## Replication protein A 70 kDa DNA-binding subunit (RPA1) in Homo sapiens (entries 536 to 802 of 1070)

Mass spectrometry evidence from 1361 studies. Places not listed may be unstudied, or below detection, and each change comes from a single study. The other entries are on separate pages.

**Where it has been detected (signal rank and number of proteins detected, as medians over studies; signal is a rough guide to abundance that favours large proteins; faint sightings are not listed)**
intestinal epithelial cell monolayers  rank 1400 of 5500 (1 study)
U-87 MG cells  rank 1600 of 7400 (3 studies, 1300 to 1900)
NCI-H23 cells  rank 1400 of 5400 (2 studies, 820 to 2000)
stem cell-derived islets  rank 1300 of 4700 (1 study)
H4 cells  rank 1400 of 5100 (1 study)
spleen  rank 1100 of 3200 (1 study)
brain endothelial cells  rank 1800 of 8500 (1 study)
RPTEC/TERT1 cells  rank 1100 of 3300 (2 studies, 920 to 1400)
urothelial tumor cells  rank 1200 of 3700 (1 study)
LUHMES cells  rank 1400 of 4700 (2 studies, 940 to 1800)
skin  rank 1200 of 3400 (9 studies, middle half 990 to 1600)
iPSC-derived neural stem cells (Homo sapiens with Zika virus)  rank 770 of 1500 (1 study)
1411H cells  rank 910 of 2100 (1 study)
thyroid gland  rank 1300 of 4100 (2 studies, 1200 to 1300)
diffuse intrinsic pontine glioma cells  rank 1000 of 2600 (1 study)
H460 cells  rank 1400 of 4800 (2 studies, 1300 to 1500)
HK-2 cells  rank 1400 of 4600 (2 studies, 910 to 1900)
THP-1 macrophages  rank 1400 of 4800 (8 studies, middle half 830 to 1600)
neuroepithelial stem cells  rank 1200 of 3200 (1 study)
thoracic aorta  rank 1700 of 6800 (1 study)
anus  rank 1000 of 2600 (1 study)
ascending colon  rank 980 of 2300 (1 study)
kidney cortex  rank 1600 of 6200 (1 study)
vertebra bone marrow  rank 1500 of 5400 (1 study)
differentiated SH-SY5Y cells  rank 760 of 1300 (1 study)
liver metastasis  rank 1700 of 7000 (1 study)
bladder cancer cell lines  rank 1500 of 4900 (1 study)
cholangiocytes  rank 1800 of 7500 (1 study)
organotypic epidermis  rank 1700 of 6700 (1 study)
valve interstitial cells  rank 1800 of 7600 (1 study)
LN-18 cells  rank 1000 of 2300 (1 study)
HPAC cells  rank 1000 of 2400 (3 studies, 850 to 1000)
HFE145 cells  rank 1000 of 2400 (1 study)
induced neurons  rank 1600 of 5900 (5 studies, 320 to 2100)
SK-OV-3 cells  rank 1400 of 4400 (4 studies, 1300 to 2400)
UPMM2 cells  rank 1200 of 3000 (1 study)
iPSC-derived astrocytes  rank 1800 of 6800 (4 studies, 1400 to 3400)
iPSC-derived neurons  rank 1800 of 6800 (6 studies, 760 to 4500)
MCF7-TR cells  rank 1200 of 3100 (1 study)
NCH82 cells  rank 1100 of 2600 (1 study)
olfactory mucosa  rank 1200 of 3300 (1 study)
NCI-H292 cells  rank 1700 of 6000 (1 study)
microglia  rank 1800 of 7200 (1 study)
epithelial cells  rank 1200 of 2900 (1 study)
CuFi-5 cells  rank 1300 of 3700 (1 study)
lung  rank 1400 of 4000 (8 studies, middle half 1000 to 1800)
colorectal tumor  rank 1400 of 4000 (5 studies, 600 to 1400)
PANC-1 and stellate cell co-culture  rank 1000 of 2200 (1 study)
brain microvascular endothelial cells  rank 1500 of 4900 (5 studies, 1300 to 1900)
HSC-6 cells  rank 1300 of 3200 (1 study)
786-O cells  rank 890 of 1600 (1 study)
cardiac endothelial cells  rank 2000 of 8400 (1 study)
urinary bladder  rank 1500 of 4600 (1 study)
carotid atherosclerotic plaque  rank 1500 of 4400 (1 study)
skin-derived mast cells  rank 1400 of 4100 (1 study)
neutrophils  rank 1200 of 3100 (4 studies, 580 to 1400)
skeletal muscle fibers  rank 1200 of 2800 (2 studies, 900 to 1500)
OE33 cells  rank 1500 of 4600 (2 studies, 930 to 2100)
proximal tubular epithelial cells  rank 1800 of 6400 (1 study)
dental pulp stem cells  rank 1500 of 4400 (1 study)
3D intestinal model  rank 750 of 1100 (1 study)
hTERT-BJ-5ta fibroblasts  rank 1100 of 2300 (1 study)
liver endothelial cells  rank 2100 of 8400 (1 study)
kidney endothelial cells  rank 2100 of 8500 (1 study)
iPSC-derived cortical neurons  rank 1700 of 5500 (2 studies, 840 to 2500)
skull bone marrow  rank 1500 of 4300 (1 study)
cardiac microtissue  rank 1300 of 3300 (1 study)
glioblastoma tumor  rank 1300 of 3100 (1 study)
colon mucosa  rank 1400 of 3700 (4 studies, 1200 to 1700)
lung endothelial cells  rank 2100 of 8500 (1 study)
upper respiratory tract swabs (Homo sapiens with Severe acute respiratory syndrome coronavirus 2)  rank 810 of 1200 (1 study)
white matter  rank 1700 of 5200 (2 studies, 1100 to 2300)
iPSC-derived neural stem cells (Homo sapiens with Dengue virus)  rank 900 of 1500 (1 study)
HCC1937 cells  rank 1500 of 4100 (1 study)
breast tumor  rank 1500 of 4100 (7 studies, 730 to 1900)
iPSC-derived neural stem cells  rank 910 of 1500 (1 study)
colon  rank 1600 of 4400 (6 studies, 1200 to 2300)
HPAF-II cells  rank 1200 of 2700 (3 studies, 1100 to 1400)
Huh7 cells (Homo sapiens with Zika virus)  rank 1000 of 1800 (1 study)
pancreatic islets  rank 1600 of 4700 (3 studies, 1500 to 1700)
umbilical vein endothelial cells  rank 1500 of 4100 (6 studies, 740 to 1800)
air-liquid interface bronchial epithelial cultures (Homo sapiens with Rhinovirus C)  rank 1000 of 1900 (1 study)
SU-DIPGXIII cells  rank 1200 of 2600 (1 study)
BT12 cells  rank 1100 of 2400 (1 study)
esophagus  rank 1400 of 3400 (5 studies, 990 to 1800)
IMR-90 cells  rank 2000 of 7500 (1 study)
adrenal gland  rank 1900 of 6300 (3 studies, 1600 to 2400)
coronary artery endothelial cells  rank 1600 of 4800 (2 studies)
oral squamous cell carcinoma  rank 1600 of 4600 (1 study)
SQ20B cells  rank 1400 of 3200 (1 study)
SF188 cells  rank 1300 of 2800 (1 study)
monocyte-derived dendritic cells  rank 1100 of 2100 (1 study)
VM-Cub-1 cells  rank 1200 of 2400 (1 study)
SUIT-2 cells  rank 1200 of 2300 (2 studies, 1100 to 1200)
hepatocyte-like cells  rank 1400 of 3300 (1 study)
tumor interstitial fluid  rank 1200 of 2200 (1 study)
bone marrow plasma cells  rank 1700 of 4900 (2 studies, 1000 to 2400)
Hs 766T cells  rank 1200 of 2400 (2 studies, 1000 to 1400)
cancer-associated fibroblasts  rank 2000 of 6700 (2 studies, 1800 to 2300)
endothelial cells  rank 1600 of 4300 (1 study)
skin fibroblasts  rank 1600 of 4100 (9 studies, middle half 1300 to 2200)
bronchial epithelial cells  rank 1500 of 3700 (3 studies, 800 to 3300)
lymph node  rank 1100 of 2000 (1 study)
pelvis bone marrow  rank 1900 of 5500 (1 study)
Huh7 cells (Homo sapiens with Poliovirus)  rank 1100 of 1800 (1 study)
H1944 cells  rank 1300 of 2700 (1 study)
myotubes  rank 1500 of 3500 (2 studies, 930 to 2000)
hepatic progenitor cells  rank 1500 of 3400 (1 study)
HGEK-16 gingival keratinocytes (Homo sapiens with Aggregatibacter aphrophilus)  rank 1500 of 3300 (1 study)
trophectoderm stem cells  rank 1400 of 3000 (1 study)
brain organoids (Homo sapiens with Oropouche virus)  rank 1800 of 5200 (1 study)
HGEK-16 gingival keratinocytes (Homo sapiens with Aggregatibacter actinomycetemcomitans)  rank 1500 of 3300 (1 study)
distal colon  rank 1000 of 1600 (1 study)
MKN45 cells  rank 1300 of 2400 (1 study)
macrophages  rank 1600 of 3900 (1 study)
meibomian gland carcinoma cells  rank 1600 of 3800 (1 study)
Huh7 cells (Homo sapiens with Dengue virus)  rank 1100 of 1800 (1 study)
HGEK-16 gingival keratinocytes  rank 1400 of 3100 (1 study)
myoblasts  rank 1300 of 2700 (2 studies, 890 to 1800)
monocyte-derived macrophages  rank 1900 of 5700 (7 studies, 1100 to 3200)
glioblastoma primary cells  rank 1400 of 3200 (1 study)
CFPAC-1 cells  rank 1200 of 2200 (2 studies, 1100 to 1300)
PL45 cells  rank 1300 of 2500 (1 study)
oral squamous cell carcinoma tissue  rank 1100 of 1700 (1 study)
granulosa cells  rank 1800 of 4600 (3 studies, 1200 to 2100)
endothelial colony forming cells  rank 2400 of 8300 (1 study)
SK-HEP-1 cells  rank 1600 of 3600 (1 study)
proximal colon  rank 1000 of 1600 (1 study)
cerebellum  rank 1600 of 3700 (4 studies, 1200 to 2200)
transplanted colon organoids  rank 1800 of 4700 (1 study)
lymph node perfusate  rank 1000 of 1500 (1 study)
keratinocytes  rank 1700 of 4100 (6 studies, 750 to 2300)
liver  rank 1800 of 4700 (17 studies, middle half 1600 to 2200)
high-grade glioma  rank 1600 of 3500 (2 studies, 1000 to 2100)
BJ fibroblasts  rank 1300 of 2500 (1 study)
placenta  rank 1200 of 2100 (2 studies, 750 to 1700)
soleus muscle  rank 1600 of 3600 (1 study)
colon submucosa/wall  rank 1500 of 3000 (1 study)
monocyte-derived mature dendritic cells  rank 1700 of 3900 (1 study)
lung airway cells  rank 1000 of 1500 (1 study)
terminal ileum  rank 1100 of 1500 (1 study)
tumor-associated macrophages  rank 1800 of 4700 (2 studies, 1600 to 2100)
jejunal mucosa  rank 2200 of 6400 (1 study)
differentiated neurons  rank 1500 of 3200 (1 study)
UPMM3 cells  rank 1500 of 3200 (1 study)
jejunal enterocytes  rank 2100 of 6200 (1 study)
MDA-MB-436 cells  rank 1100 of 1600 (1 study)
dermal fibroblasts  rank 2100 of 5700 (8 studies, middle half 1800 to 2400)
aortic valve  rank 1700 of 3800 (1 study)
mitral valve  rank 1500 of 3000 (1 study)
exocrine pancreas  rank 2100 of 5800 (2 studies)
blood outgrowth endothelial cells  rank 2500 of 8300 (1 study)
iPSC-derived midbrain dopaminergic neurons  rank 2300 of 6800 (2 studies, 1800 to 2800)
myospheres  rank 1400 of 2500 (1 study)
liver spheroids  rank 2200 of 5900 (1 study)
right atrium  rank 2000 of 5200 (2 studies, 2000 to 2100)
sputum  rank 1400 of 2600 (1 study)
brain  rank 2100 of 5700 (2 studies, 1600 to 2600)
sonicate fluid  rank 1500 of 2700 (1 study)
pancreas  rank 2200 of 6200 (3 studies, 990 to 2800)
HGEK-16 gingival keratinocytes (Homo sapiens with Aggregatibacter aphrophilus with Aggregatibacter actinomycetemcomitans)  rank 1600 of 3300 (1 study)
C3A cells  rank 1700 of 3400 (1 study)
mature monocyte-derived dendritic cells  rank 1700 of 3800 (1 study)
kidney tubules  rank 2000 of 5000 (1 study)
kidney  rank 1800 of 3900 (5 studies, 1400 to 2400)
patient-derived tumoroids  rank 2300 of 6600 (1 study)
HCA2 fibroblasts  rank 1300 of 2000 (1 study)
metastatic tumor  rank 1300 of 2100 (1 study)
monocyte-derived mature dendritic cells (Homo sapiens with Human alphaherpesvirus 1)  rank 1800 of 3900 (1 study)
monocyte-derived mature dendritic cells (Homo sapiens with Human alphaherpesvirus 2)  rank 1800 of 3900 (1 study)
H1975 cells  rank 1600 of 3000 (1 study)
ileum  rank 1700 of 3500 (1 study)
NUGC-4 cells  rank 1400 of 2300 (1 study)
trigeminal ganglion  rank 1400 of 2300 (1 study)
placental villi (Homo sapiens with Zika virus)  rank 1700 of 3200 (1 study)
frontal cortex  rank 2200 of 5500 (2 studies, 1800 to 2700)
melanoma tumor  rank 1600 of 2700 (1 study)
exocrine pancreas parenchyma  rank 1500 of 2500 (1 study)
olfactory bulb  rank 1600 of 3000 (2 studies, 1600 to 1700)
KGN cells  rank 1900 of 4100 (3 studies, 1200 to 2800)
EGI-1 cells  rank 2300 of 5800 (1 study)
colorectal adenoma  rank 2200 of 5200 (2 studies, 2100 to 2200)
Tig120 fibroblasts  rank 1800 of 3500 (1 study)
pancreatic tumor epithelium  rank 1700 of 3200 (1 study)
left ventricle myocardium  rank 1600 of 2700 (1 study)
myoblasts (Homo sapiens with Zika virus)  rank 1700 of 3300 (1 study)
CHP-212 cells  rank 1300 of 1900 (1 study)
heart left ventricle  rank 2200 of 5500 (3 studies, 1900 to 2800)
aortic smooth muscle cells  rank 2200 of 5300 (1 study)
right ventricle myocardium  rank 1600 of 2600 (1 study)
olfactory neuroepithelial cells  rank 1700 of 2900 (1 study)
primary hepatocytes  rank 2300 of 5400 (2 studies)
skin organoid epidermis  rank 2600 of 7100 (1 study)
small airway  rank 1600 of 2600 (1 study)
ACH-3P cells  rank 1600 of 2600 (1 study)
skeletal muscle  rank 2100 of 4400 (4 studies, 1300 to 2400)
OV231 cells  rank 2700 of 7200 (1 study)
induced hepatocytes  rank 2400 of 5900 (1 study)
left atrium  rank 2300 of 5300 (1 study)
cytotrophoblast progenitor cells  rank 1700 of 2900 (1 study)
cerebral cortex  rank 2400 of 5600 (3 studies, 1900 to 2900)
hepatocytes  rank 2000 of 3800 (6 studies, 1500 to 2400)
HBLAK cells  rank 1600 of 2400 (1 study)
left ventricle  rank 2500 of 5600 (4 studies, 2200 to 2700)
synovial fibroblasts  rank 2600 of 6000 (1 study)
adipose-derived stem cells  rank 1900 of 3100 (1 study)
dorsolateral prefrontal cortex  rank 1800 of 2800 (1 study)
bone marrow mesenchymal progenitor cells  rank 2000 of 3500 (1 study)
cardiac fibroblasts  rank 1900 of 3200 (2 studies, 1700 to 2200)
colon goblet cells  rank 2800 of 6800 (1 study)
iPSC-derived macrophages  rank 2500 of 5300 (3 studies, 1300 to 2600)
brainstem  rank 2200 of 4000 (1 study)
placental villi  rank 2000 of 3200 (1 study)
premotor cortex  rank 2100 of 3700 (1 study)
meninges  rank 2000 of 3100 (1 study)
hippocampus  rank 2400 of 4700 (2 studies, 1800 to 3000)
right atrial appendage  rank 2200 of 3900 (1 study)
intrahepatic cholangiocarcinoma cell lines  rank 1900 of 2700 (1 study)
bronchoalveolar lavage fluid  rank 2000 of 3200 (2 studies, 1100 to 3000)
perirhinal cortex  rank 2500 of 4900 (1 study)
limbal epithelial stem cells  rank 2300 of 4100 (1 study)
mature monocyte-derived dendritic cells (Homo sapiens with human herpesvirus 2)  rank 2200 of 3800 (1 study)
circulating osteoprogenitor cells  rank 1900 of 2900 (1 study)
entorhinal cortex  rank 2500 of 4800 (1 study)
tear fluid  rank 2100 of 3100 (3 studies, 2000 to 2300)
3D bone model  rank 2100 of 3300 (1 study)
hepatocyte spheroids  rank 2200 of 3700 (1 study)
mature monocyte-derived dendritic cells (Homo sapiens with human herpesvirus 1)  rank 2300 of 3800 (1 study)
N/TERT-1 keratinocytes  rank 3100 of 6900 (1 study)
cultured adipocytes  rank 2900 of 6000 (1 study)
stratum corneum  rank 2200 of 3500 (1 study)
temporal cortex  rank 2600 of 4800 (2 studies)
QH cells  rank 2200 of 3500 (1 study)
femoral artery  rank 2300 of 3600 (1 study)
VL-17A cells  rank 3000 of 6100 (1 study)
hepatic stellate cells  rank 3000 of 6400 (1 study)
BT40 cells  rank 2600 of 4600 (1 study)
bile duct  rank 2700 of 4600 (1 study)
coronary artery smooth muscle cells  rank 2400 of 3700 (2 studies)
skeletal muscle myotubes  rank 2300 of 3400 (2 studies, 2200 to 2300)
BeWo b30 cells  rank 2500 of 4000 (1 study)
hippocampal graft (Homo sapiens with Mus musculus)  rank 3400 of 7600 (1 study)
rectal cancer  rank 2500 of 4000 (1 study)
substantia nigra  rank 2800 of 5000 (2 studies, 2500 to 3200)
bone marrow mesenchymal stromal cells  rank 2800 of 4800 (2 studies, 2400 to 3200)
heart  rank 2700 of 4400 (3 studies, 940 to 2900)
interventricular septum  rank 3000 of 5400 (1 study)
intracellular in epithelial cells (Pseudomonas aeruginosa with Homo sapiens)  rank 2700 of 4200 (1 study)
CA1 region of hippocampus  rank 3000 of 5300 (1 study)
gingival fibroblasts (Homo sapiens with Human alphaherpesvirus 1)  rank 3100 of 5200 (1 study)
bronchial epithelial cells (Homo sapiens with Severe acute respiratory syndrome-related coronavirus)  rank 3400 of 5400 (1 study)
bronchial epithelial cells (Homo sapiens with Severe acute respiratory syndrome coronavirus 2)  rank 3400 of 5400 (1 study)
PEO1 cells  rank 3800 of 6300 (1 study)

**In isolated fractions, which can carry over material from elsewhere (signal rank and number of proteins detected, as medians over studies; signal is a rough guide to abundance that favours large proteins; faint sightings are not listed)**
HEK293 cells, nucleus  rank 89 of 1200 (1 study)
SU-DHL-5 cells, chromatin  rank 200 of 3400 (1 study)
OE21 cells, culture medium  rank 150 of 1200 (1 study)
K562 cells, NP-40-soluble fraction  rank 360 of 5400 (1 study)
U2OS cells, nucleus  rank 290 of 3100 (1 study)
KBM-7 cells, chromatin  rank 320 of 3200 (1 study)
HEK293F cells, cytosol  rank 330 of 2900 (1 study)
HCC4018 cells, culture medium  rank 240 of 1500 (1 study)
HEK293F cells, nucleus  rank 480 of 5100 (1 study)
fibroblasts, nucleus  rank 550 of 6600 (1 study)
primary NK cells, extracellular vesicles  rank 280 of 1700 (1 study)
HEK293 cells, cytosol  rank 330 of 2200 (2 studies, 180 to 470)
Expi293F cells, extracellular vesicles  rank 380 of 2900 (1 study)
Huh7 cells, cytoplasm  rank 550 of 5700 (1 study)